== A0A5G2QCF0, Trans-Golgi network integral membrane protein 2 in Sus scrofa ==

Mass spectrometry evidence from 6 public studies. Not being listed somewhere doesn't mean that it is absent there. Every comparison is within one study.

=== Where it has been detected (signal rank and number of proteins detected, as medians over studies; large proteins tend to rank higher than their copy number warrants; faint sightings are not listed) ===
* anterior pituitary cells — no. 550 of 6400 (1 study)
* endometrium — no. 560 of 5100 (1 study)
* distal colon — no. 540 of 3200 (1 study)
* cecum — no. 620 of 3500 (1 study)
* proximal colon — no. 750 of 3500 (1 study)
* cerebrospinal fluid — no. 440 of 740 (1 study)
* stomach pylorus — no. 1000 of 3000 (1 study)
* ileum — no. 1900 of 3300 (1 study)
* duodenum — no. 2100 of 3500 (1 study)
* jejunum — no. 2300 of 3500 (1 study)
* heart left ventricle — no. 2500 of 3500 (1 study)

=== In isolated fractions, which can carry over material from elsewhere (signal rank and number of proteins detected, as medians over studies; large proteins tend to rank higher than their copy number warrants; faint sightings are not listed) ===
* gastric parietal cells, stimulation-associated vesicles — no. 340 of 2400 (1 study)

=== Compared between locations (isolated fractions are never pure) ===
* jejunum vs proximal colon [gastrointestinal mucus of adult pig]: 1.4-fold lower (n=3)